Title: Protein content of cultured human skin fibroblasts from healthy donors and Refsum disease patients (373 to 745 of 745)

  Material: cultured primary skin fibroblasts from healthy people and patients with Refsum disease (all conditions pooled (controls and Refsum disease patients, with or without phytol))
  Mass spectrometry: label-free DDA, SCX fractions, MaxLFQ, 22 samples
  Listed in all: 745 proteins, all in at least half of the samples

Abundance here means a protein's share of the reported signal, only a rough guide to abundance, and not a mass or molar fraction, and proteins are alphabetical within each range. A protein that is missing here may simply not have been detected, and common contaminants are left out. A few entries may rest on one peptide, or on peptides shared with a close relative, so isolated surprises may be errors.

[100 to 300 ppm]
  Acidic leucine-rich nuclear phosphoprotein 32 family member B (ANP32B)
  Drebrin-like protein (DBNL)
  Dynamin-2 (DNM2)
  Dihydropyrimidinase-related protein 3 (DPYSL3/DPYS)
  Peptidyl-prolyl cis-trans isomerase FKBP10 (FKBP10)
  Rab GDP dissociation inhibitor alpha (GDI1)
  Insulin-like growth factor-binding protein 3 (IGFBP3)
  Leucine-rich repeat-containing protein 59 (LRRC59)
  Xaa-Pro dipeptidase (PEPD)
  GTP-binding nuclear protein Ran (RAN)
  Large ribosomal subunit protein eL28 (RPL28)
  Large ribosomal subunit protein eL34 (RPL34)
  Transportin-1 (TNPO1)
  Synaptic vesicle membrane protein VAT-1 homolog (VAT1)
  Tryptophan--tRNA ligase, cytoplasmic (WARS1)

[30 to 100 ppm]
  Very long-chain specific acyl-CoA dehydrogenase, mitochondrial (ACADVL)
  Aconitate hydratase, mitochondrial (ACO2)
  Lysosomal acid phosphatase (ACP2)
  Double-stranded RNA-specific adenosine deaminase (ADAR)
  Adenylate kinase isoenzyme 1 (AK1)
  Aldo-keto reductase family 1 member C1 (AKR1C1/AKR1C4)
  Mitochondrial 10-formyltetrahydrofolate dehydrogenase (ALDH1L2)
  4-trimethylaminobutyraldehyde dehydrogenase (ALDH9A1)
  Acidic leucine-rich nuclear phosphoprotein 32 family member A (ANP32A/ANP32D/ANP32CP)
  AP-2 complex subunit mu (AP2M1)
  DNA repair nuclease/redox regulator APEX1 (APEX1)
  Adipocyte plasma membrane-associated protein (APMAP)
  Aspartyl/asparaginyl beta-hydroxylase (ASPH)
  Argininosuccinate synthase (ASS1)
  Atlastin-3 (ATL3)
  V-type proton ATPase catalytic subunit A (ATP6V1A)
  BAG family molecular chaperone regulator 3 (BAG3)
  Brain acid soluble protein 1 (BASP1)
  Bcl-2-associated transcription factor 1 (BCLAF1)
  F-actin-capping protein subunit alpha-1 (CAPZA1)
  Cysteine--tRNA ligase, cytoplasmic (CARS1)
  Calpastatin (CAST)
  Caveolae-associated protein 3 (CAVIN3)
  Carbonyl reductase [NADPH] 1 (CBR1)
  Chromobox protein homolog 3 (CBX3)
  CCN family member 2 (CCN2)
  T-complex protein 1 subunit beta (CCT2)
  CD109 antigen (CD109)
  Hsp90 co-chaperone Cdc37 (CDC37)
  Chloride intracellular channel protein 4 (CLIC4/CLIC2/CLIC5/…)
  Collagen alpha-1(III) chain (COL3A1)
  Copine-1 (CPNE1)
  Copine-3 (CPNE3/CPNE9/CPNE4/…)
  Serine/threonine-protein phosphatase CPPED1 (CPPED1)
  Cysteine and glycine-rich protein 2 (CSRP2)
  Catenin alpha-1 (CTNNA1/SPMAP2/CTNNA3)
  Catenin beta-1 (CTNNB1)
  CTP synthase 1 (CTPS1)
  Cytochrome c (CYCS)
  Cytoplasmic FMR1-interacting protein 1 (CYFIP1)
  Disabled homolog 2 (DAB2)
  Dynactin subunit 1 (DCTN1)
  Probable ATP-dependent RNA helicase DDX5 (DDX5)
  Protein DEK (DEK)
  H/ACA ribonucleoprotein complex subunit DKC1 (DKC1)
  Dipeptidyl peptidase 2 (DPP7)
  Elongation factor 1-beta (EEF1B2)
  EH domain-containing protein 1 (EHD1)
  Eukaryotic translation initiation factor 2 subunit 2 (EIF2S2)
  Eukaryotic translation initiation factor 3 subunit A (EIF3A)
  Eukaryotic translation initiation factor 3 subunit B (EIF3B)
  Eukaryotic translation initiation factor 3 subunit C (EIF3C/EIF3CL)
  Eukaryotic translation initiation factor 4B (EIF4B)
  Emerin (EMD)
  Endoglin (ENG)
  Gamma-enolase (ENO2)
  Endoplasmic reticulum-Golgi intermediate compartment protein 1 (ERGIC1)
  Endoplasmic reticulum resident protein 44 (ERP44)
  Ezrin (EZR)
  Protein NOXP20 (FAM114A1)
  Constitutive coactivator of PPAR-gamma-like protein 1 (FAM120A/FAM120A2P)
  Prolyl endopeptidase FAP (FAP)
  Phenylalanine--tRNA ligase beta subunit (FARSB)
  Fatty acid synthase (FASN)
  rRNA 2'-O-methyltransferase fibrillarin (FBL)
  Fibulin-2 (FBLN2)
  Fermitin family homolog 2 (FERMT2/FERMT1)
  Four and a half LIM domains protein 2 (FHL2)
  Peptidyl-prolyl cis-trans isomerase FKBP4 (FKBP4)
  Protein flightless-1 homolog (FLII)
  Follistatin-related protein 1 (FSTL1)
  Far upstream element-binding protein 1 (FUBP1)
  RNA-binding protein FUS (FUS)
  Lysosomal acid glucosylceramidase (GBA1)
  Stalled ribosome sensor GCN1 (GCN1)
  Beta-galactosidase (GLB1)
  Golgi apparatus protein 1 (GLG1)
  Glutaminase kidney isoform, mitochondrial (GLS)
  GMP synthase [glutamine-hydrolyzing] (GMPS)
  Glypican-1 (GPC1)
  Gremlin-2 (GREM2)
  Eukaryotic peptide chain release factor GTP-binding subunit ERF3A (GSPT1)
  Glutathione S-transferase Mu 3 (GSTM3)
  Glutathione S-transferase omega-1 (GSTO1)
  Glutathione S-transferase P (GSTP1)
  General transcription factor II-I (GTF2I/GTF2IRD2/GTF2IRD2B)
  Trifunctional enzyme subunit beta, mitochondrial (HADHB)
  Histidine--tRNA ligase, cytoplasmic (HARS1)
  Host cell factor 1 (HCFC1/HCFC2)
  Hepatoma-derived growth factor (HDGF)
  Heterogeneous nuclear ribonucleoprotein A0 (HNRNPA0)
  Heterogeneous nuclear ribonucleoprotein H3 (HNRNPH3)
  Heterogeneous nuclear ribonucleoprotein U-like protein 1 (HNRNPUL1)
  Heat shock-related 70 kDa protein 2 (HSPA2)
  Basement membrane-specific heparan sulfate proteoglycan core protein (HSPG2)
  Hypoxia up-regulated protein 1 (HYOU1)
  Isocitrate dehydrogenase [NADP] cytoplasmic (IDH1)
  Isocitrate dehydrogenase [NADP], mitochondrial (IDH2)
  Inhibitor of nuclear factor kappa-B kinase-interacting protein (IKBIP)
  MICOS complex subunit MIC60 (IMMT)
  Integrin alpha-11 (ITGA11)
  KN motif and ankyrin repeat domain-containing protein 2 (KANK2/KANK4)
  Lysine--tRNA ligase (KARS1)
  KH domain-containing, RNA-binding, signal transduction-associated protein 1 (KHDRBS1/KHDRBS2)
  Far upstream element-binding protein 2 (KHSRP)
  Kinesin light chain 1 (KLC1)
  Kinectin (KTN1)
  Leucine--tRNA ligase, cytoplasmic (LARS1)
  Protein ERGIC-53 (LMAN1)
  LIM and cysteine-rich domains protein 1 (LMCD1)
  Lamin-B1 (LMNB1)
  Leucine-rich repeat-containing protein 47 (LRRC47)
  Leukotriene A-4 hydrolase (LTA4H)
  S-adenosylmethionine synthase isoform type-2 (MAT2A)
  Malate dehydrogenase, mitochondrial (MDH2)
  C-type mannose receptor 2 (MRC2)
  Myb-binding protein 1A (MYBBP1A)
  Myosin-10 (MYH10)
  Myosin light chain kinase, smooth muscle (MYLK)
  Unconventional myosin-Id (MYO1D)
  N-acetyl-D-glucosamine kinase (NAGK)
  Nicotinamide phosphoribosyltransferase (NAMPT)
  N-acetylneuraminate-9-phosphate synthase (NANS)
  Nucleosome assembly protein 1-like 1 (NAP1L1)
  Nck-associated protein 1 (NCKAP1)
  Nucleolar protein 58 (NOP58)
  Neuroplastin (NPTN)
  Nuclear mitotic apparatus protein 1 (NUMA1)
  Obg-like ATPase 1 (OLA1)
  Prolyl 3-hydroxylase 1 (P3H1)
  Platelet-activating factor acetylhydrolase IB subunit beta (PAFAH1B1)
  Bifunctional phosphoribosylaminoimidazole carboxylase/phosphoribosylaminoimidazole succinocarboxamide synthetase (PAICS)
  Serine/threonine-protein kinase PAK 2 (PAK2/PAK3/PAK1)
  Palladin (PALLD)
  PALM2-AKAP2 fusion protein (PALM2AKAP2)
  Poly [ADP-ribose] polymerase 1 (PARP1)
  Poly(rC)-binding protein 1 (PCBP1/PCBP4)
  Poly(rC)-binding protein 2 (PCBP2)
  Prenylcysteine oxidase 1 (PCYOX1)
  Platelet-derived growth factor receptor beta (PDGFRB)
  Protein disulfide-isomerase A5 (PDIA5)
  Phosphoglycerate mutase 1 (PGAM1/PGAM2/PGAM4)
  Phosphopentomutase (PGM2)
  Phosphoacetylglucosamine mutase (PGM3)
  Membrane-associated progesterone receptor component 2 (PGRMC2)
  Multifunctional procollagen lysine hydroxylase and glycosyltransferase LH3 (PLOD3)
  Serine/threonine-protein phosphatase PP1-beta catalytic subunit (PPP1CB)
  Serine/threonine-protein phosphatase 2A 65 kDa regulatory subunit A alpha isoform (PPP2R1A/PPP2R1B)
  Lysosomal Pro-X carboxypeptidase (PRCP)
  Glucosidase 2 subunit beta (PRKCSH)
  Protein arginine N-methyltransferase 1 (PRMT1/PRMT8)
  Proteasome subunit alpha type-3 (PSMA3)
  Proteasome subunit alpha type-6 (PSMA6)
  Proteasome subunit beta type-5 (PSMB5)
  26S proteasome regulatory subunit 6A (PSMC3)
  26S proteasome regulatory subunit 10B (PSMC6)
  Proteasome activator complex subunit 1 (PSME1)
  Paraspeckle component 1 (PSPC1)
  Polypyrimidine tract-binding protein 1 (PTBP1/PTBP3)
  Prostaglandin E synthase 3 (PTGES3)
  Inactive tyrosine-protein kinase 7 (PTK7)
  Glycogen phosphorylase, liver form (PYGL)
  Glutamine--tRNA ligase (QARS1)
  UV excision repair protein RAD23 homolog B (RAD23B)
  Ras-related protein Rap-1b (RAP1B/RAP1BL/RAP1A)
  RNA-binding protein 14 (RBM14)
  Reticulocalbin-1 (RCN1)
  Radixin (RDX)
  Transforming protein RhoA (RHOA)
  Aminopeptidase B (RNPEP)
  Large ribosomal subunit protein uL16 (RPL10/RPL10L)
  Large ribosomal subunit protein uL1 (RPL10A)
  Large ribosomal subunit protein eL13 (RPL13)
  Large ribosomal subunit protein eL14 (RPL14)
  Large ribosomal subunit protein eL15 (RPL15)
  Large ribosomal subunit protein uL22 (RPL17)
  Large ribosomal subunit protein eL36 (RPL36)
  Large ribosomal subunit protein eL43 (RPL37A/RPL37AP8)
  Small ribosomal subunit protein eS17 (RPS17)
  Small ribosomal subunit protein eS27 (RPS27)
  Small ribosomal subunit protein uS3 (RPS3)
  Small ribosomal subunit protein uS7 (RPS5)
  Small ribosomal subunit protein uS2 (RPSA)
  Ribosomal L1 domain-containing protein 1 (RSL1D1)
  RuvB-like 1 (RUVBL1)
  Secernin-1 (SCRN1)
  Plasminogen activator inhibitor 1 (SERPINE1)
  Glia-derived nexin (SERPINE2)
  Protein SET (SET/SETSIP)
  Serine hydroxymethyltransferase, mitochondrial (SHMT2)
  Neutral amino acid transporter B(0) (SLC1A5)
  Amino acid transporter heavy chain SLC3A2 (SLC3A2)
  WD40 repeat-containing protein SMU1 (SMU1)
  Sorting nexin-6 (SNX6/SNX32)
  Sorting nexin-9 (SNX9)
  Superoxide dismutase [Cu-Zn] (SOD1)
  C-Jun-amino-terminal kinase-interacting protein 4 (SPAG9/MAPK8IP3)
  Serine/arginine-rich splicing factor 2 (SRSF2/SRSF8)
  Serine/arginine-rich splicing factor 7 (SRSF7)
  Lupus La protein (SSB)
  Serine-threonine kinase receptor-associated protein (STRAP)
  Dolichyl-diphosphooligosaccharide--protein glycosyltransferase subunit STT3A (STT3A)
  Switch-associated protein 70 (SWAP70)
  Transgelin-2 (TAGLN2)
  Tubulin-folding cofactor B (TBCB)
  Thyroid hormone receptor-associated protein 3 (THRAP3)
  Transmembrane emp24 domain-containing protein 10 (TMED10)
  Transmembrane emp24 domain-containing protein 7 (TMED7)
  Lamina-associated polypeptide 2, isoforms beta/gamma (TMPO)
  DNA topoisomerase 2-beta (TOP2B/TOP2A)
  Tropomyosin beta chain (TPM2)
  Tropomyosin alpha-3 chain (TPM3)
  Tripeptidyl-peptidase 2 (TPP2)
  Translationally-controlled tumor protein (TPT1/TPT1P8)
  Titin (TTN)
  Tubulin beta-2A chain (TUBB2A/TUBB8B)
  Tubulin beta-3 chain (TUBB3)
  Elongation factor Tu, mitochondrial (TUFM)
  Thioredoxin (TXN)
  SUMO-activating enzyme subunit 2 (UBA2)
  Ubiquitin-like modifier-activating enzyme 6 (UBA6)
  UDP-glucose:glycoprotein glucosyltransferase 1 (UGGT1/UGGT2)
  General vesicular transport factor p115 (USO1)
  Ubiquitin carboxyl-terminal hydrolase 5 (USP5/USP13)
  Valine--tRNA ligase (VARS1)
  Exportin-1 (XPO1)
  Y-box-binding protein 1 (YBX1)
  14-3-3 protein beta/alpha (YWHAB)
  14-3-3 protein eta (YWHAH)

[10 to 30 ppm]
  ATP-binding cassette sub-family E member 1 (ABCE1)
  Alpha-centractin (ACTR1A)
  Alpha-adducin (ADD1/ADD2)
  All-trans-retinol dehydrogenase [NAD(+)] ADH1B (ADH1B/ADH1A)
  Protein AHNAK2 (AHNAK2)
  Retinaldehyde dehydrogenase 3 (ALDH1A3/ALDH1A2)
  Amine oxidase [copper-containing] 3 (AOC3/AOC2)
  AP-1 complex subunit gamma-1 (AP1G1)
  Apoptosis inhibitor 5 (API5)
  Actin-related protein 2/3 complex subunit 5 (ARPC5)
  Arylsulfatase B (ARSB)
  Ataxin-2-like protein (ATXN2L)
  Mitotic checkpoint protein BUB3 (BUB3)
  eIF5-mimic protein 2 (BZW1)
  Multifunctional protein CAD (CAD)
  Macrophage-capping protein (CAPG)
  CD59 glycoprotein (CD59)
  Creatine kinase B-type (CKB)
  N-acylneuraminate cytidylyltransferase (CMAS)
  Procollagen galactosyltransferase 1 (COLGALT1)
  Coronin-1B (CORO1B)
  Cleavage and polyadenylation specificity factor subunit 6 (CPSF6)
  Cold shock domain-containing protein E1 (CSDE1)
  Probable ATP-dependent RNA helicase DDX6 (DDX6)
  Density-regulated protein (DENR)
  Dihydrolipoyl dehydrogenase, mitochondrial (DLD)
  DnaJ homolog subfamily A member 2 (DNAJA2)
  Dipeptidyl peptidase 3 (DPP3)
  Destrin (DSTN)
  Eukaryotic translation initiation factor 3 subunit G (EIF3G)
  Eukaryotic translation initiation factor 3 subunit I (EIF3I)
  Eukaryotic translation initiation factor 3 subunit L (EIF3L)
  Eukaryotic translation initiation factor 4 gamma 2 (EIF4G2)
  Extended synaptotagmin-2 (ESYT2)
  RNA-binding protein EWS (EWSR1)
  Lysosomal alpha-glucosidase (GAA)
  Guanine nucleotide-binding protein G(I)/G(S)/G(T) subunit beta-2 (GNB2)
  Glycogen [starch] synthase, muscle (GYS1/GYS2)
  Hepatocyte growth factor-regulated tyrosine kinase substrate (HGS)
  Heterogeneous nuclear ribonucleoprotein H2 (HNRNPH2)
  Heat shock protein 105 kDa (HSPH1)
  Serine protease HTRA1 (HTRA1)
  Insulin-like growth factor 2 mRNA-binding protein 2 (IGF2BP2)
  Scaffold protein ILK (ILK)
  Integrin alpha-V (ITGAV)
  Importin subunit alpha-3 (KPNA4)
  Cytosol aminopeptidase (LAP3)
  Vesicular integral-membrane protein VIP36 (LMAN2)
  Lipoma-preferred partner (LPP)
  Methionine--tRNA ligase, cytoplasmic (MARS1)
  LRP chaperone MESD (MESD)
  Vesicle-fusing ATPase (NSF)
  Nuclear migration protein nudC (NUDC)
  Protein O-GlcNAcase (OGA)
  Serine/threonine-protein kinase OSR1 (OXSR1)
  Bifunctional 3'-phosphoadenosine 5'-phosphosulfate synthase 2 (PAPSS2)
  PDZ and LIM domain protein 5 (PDLIM5)
  Putative phospholipase B-like 2 (PLBD2)
  Inorganic pyrophosphatase (PPA1)
  Phostensin (PPP1R18)
  Prolyl endopeptidase (PREP)
  cAMP-dependent protein kinase type II-alpha regulatory subunit (PRKAR2A/PRKAR2B)
  Pre-mRNA-processing factor 6 (PRPF6)
  26S proteasome non-ATPase regulatory subunit 12 (PSMD12)
  26S proteasome non-ATPase regulatory subunit 4 (PSMD4)
  Prostaglandin G/H synthase 1 (PTGS1/PTGS2)
  Transcriptional activator protein Pur-alpha (PURA)
  Ras-related protein Rab-10 (RAB10)
  Ran GTPase-activating protein 1 (RANGAP1)
  Histone-binding protein RBBP4 (RBBP4)
  Raftlin (RFTN1)
  RNA-binding protein RO60 (RO60)
  Large ribosomal subunit protein uL13 (RPL13A/RPL13AP3)
  Large ribosomal subunit protein eL30 (RPL30)
  Large ribosomal subunit protein eL32 (RPL32)
  Large ribosomal subunit protein uL30 (RPL7)
  Large ribosomal subunit protein uL6 (RPL9)
  Large ribosomal subunit protein uL10 (RPLP0/RPLP0P6)
  Small ribosomal subunit protein eS24 (RPS24)
  Ribosomal protein eS27-like (RPS27L)
  RuvB-like 2 (RUVBL2)
  SUMO-activating enzyme subunit 1 (SAE1)
  Scaffold attachment factor B1 (SAFB)
  SAP domain-containing ribonucleoprotein (SARNP)
  Spliceosome associated factor 3, U4/U6 recycling protein (SART3)
  Ribosome maturation protein SBDS (SBDS)
  Translocation protein SEC62 (SEC62)
  SERPINE1 mRNA-binding protein 1 (SERBP1)
  Splicing factor 1 (SF1)
  Splicing factor 3A subunit 3 (SF3A3)
  Splicing factor 3B subunit 2 (SF3B2)
  SH2 domain-containing protein 4A (SH2D4A)
  S-phase kinase-associated protein 1 (SKP1)
  SWI/SNF complex subunit SMARCC2 (SMARCC2)
  Structural maintenance of chromosomes protein 1A (SMC1A)
  Structural maintenance of chromosomes protein 3 (SMC3)
  Signal recognition particle subunit SRP68 (SRP68)
  Signal recognition particle subunit SRP72 (SRP72)
  Serrate RNA effector molecule homolog (SRRT)
  Serine/arginine-rich splicing factor 3 (SRSF3)
  Serine/arginine-rich splicing factor 6 (SRSF6)
  Small ubiquitin-related modifier 1 (SUMO1)
  FACT complex subunit SPT16 (SUPT16H)
  Transforming growth factor-beta-induced protein ig-h3 (TGFBI)
  Trans-Golgi network integral membrane protein 2 (TGOLN2)
  Transmembrane emp24 domain-containing protein 9 (TMED9)
  Transmembrane protein 43 (TMEM43)
  182 kDa tankyrase-1-binding protein (TNKS1BP1)
  Nucleoprotein TPR (TPR)
  Transformer-2 protein homolog beta (TRA2B)
  Tubulin alpha-1C chain (TUBA1C/TUBA4B)
  Tubulin alpha-4A chain (TUBA4A)
  Twinfilin-1 (TWF1)
  Splicing factor U2AF 65 kDa subunit (U2AF2)
  Ubiquitin-conjugating enzyme E2 L3 (UBE2L3)
  Vasorin (VASN)
  Xaa-Pro aminopeptidase 1 (XPNPEP1/MANBA)
  YTH domain-containing family protein 1 (YTHDF1/YTHDF3)

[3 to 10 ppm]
  Carnitine O-palmitoyltransferase 1, liver isoform (CPT1A)
  Eukaryotic peptide chain release factor subunit 1 (ETF1)
  Exosome RNA helicase MTR4 (MTREX)
  Protein Niban 1 (NIBAN1/RAPGEFL1)
  Glycylpeptide N-tetradecanoyltransferase 1 (NMT1)
  RNA cytosine C(5)-methyltransferase NSUN2 (NSUN2)
  Optineurin (OPTN)
  U4/U6 small nuclear ribonucleoprotein Prp31 (PRPF31)
  Protein disulfide-isomerase TMX3 (TMX3)
  Tripeptidyl-peptidase 1 (TPP1)
  Ubiquitin carboxyl-terminal hydrolase 9X (USP9X)